## Bos taurus ADA (Adenosine deaminase)

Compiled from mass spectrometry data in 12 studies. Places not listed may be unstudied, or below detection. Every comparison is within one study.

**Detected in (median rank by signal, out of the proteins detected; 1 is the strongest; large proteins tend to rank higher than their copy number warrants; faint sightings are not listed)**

• liver [#140 of 720 (1 study)]
• rumen wall [#150 of 560 (1 study)]
• embryo [#360 of 1700 (1 study)]
• 8-12 cell embryo [#480 of 1600 (1 study)]
• rumen epithelium [#740 of 3000 (1 study)]
• 4-6 cell embryo [#570 of 1600 (1 study)]
• oocytes [#410 of 700 (2 studies, 320 to 490)]
• submandibular gland [#1200 of 3100 (1 study)]
• testis [#1600 of 4400 (1 study)]
• kidney [#1700 of 5200 (1 study)]
• blastocyst [#1100 of 2000 (1 study)]
• arcuate nucleus [#1700 of 4300 (1 study)]

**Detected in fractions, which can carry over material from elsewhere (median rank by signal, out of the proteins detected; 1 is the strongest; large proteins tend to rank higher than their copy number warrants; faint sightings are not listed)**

• uterine fluid, extracellular vesicles [#280 of 2100 (1 study)]
• heart, mitochondria [#930 of 3500 (1 study)]